**C5 – Complement C5 in Oryctolagus cuniculus**

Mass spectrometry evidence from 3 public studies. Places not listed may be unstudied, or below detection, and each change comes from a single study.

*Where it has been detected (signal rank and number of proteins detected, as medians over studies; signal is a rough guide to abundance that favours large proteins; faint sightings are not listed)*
heart left ventricle  #430 of 4300 (1 study)
liver  #510 of 1100 (1 study)

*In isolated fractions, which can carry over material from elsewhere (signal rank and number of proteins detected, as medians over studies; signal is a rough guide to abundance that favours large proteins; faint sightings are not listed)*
blood serum, depleted of abundant proteins (Oryctolagus cuniculus with Schistosoma japonicum)  #49 of 280 (1 study)
blood serum, depleted of abundant proteins  #57 of 310 (1 study)